**Sus scrofa Metastasis associated 1 family member 2 (MTA2) [F1RPX1]**

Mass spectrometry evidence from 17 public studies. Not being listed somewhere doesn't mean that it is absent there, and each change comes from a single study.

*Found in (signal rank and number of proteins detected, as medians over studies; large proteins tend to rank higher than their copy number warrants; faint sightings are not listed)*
- airway leukocytes — #380 of 2400 (1 study)
- peripheral blood mononuclear cells — #510 of 2800 (1 study)
- pancreatic ductal organoids — #1000 of 8300 (1 study)
- granulosa cells — #730 of 3700 (2 studies, 440 to 1000)
- pancreas — #1400 of 6500 (2 studies, 390 to 2400)
- lung — #1400 of 6100 (1 study)
- kidney — #1200 of 3300 (1 study)
- right ventricle — #1500 of 5000 (1 study)
- endometrium — #1600 of 5100 (1 study)
- left ventricle — #1600 of 5000 (1 study)
- right atrium — #1600 of 5200 (1 study)
- proximal colon — #1400 of 3500 (1 study)
- left atrium — #1700 of 5200 (1 study)
- anterior pituitary cells — #2000 of 6400 (1 study)
- breast — #1200 of 2200 (1 study)
- liver — #2200 of 5600 (1 study)
- lung — #2000 of 4600 (1 study)
- ileum — #1800 of 3300 (1 study)
- lung lower lobe — #1800 of 3200 (1 study)
- lung upper lobe — #1800 of 2900 (1 study)
- cecum — #2200 of 3500 (1 study)
- duodenum — #2300 of 3500 (1 study)
- jejunum — #2300 of 3500 (1 study)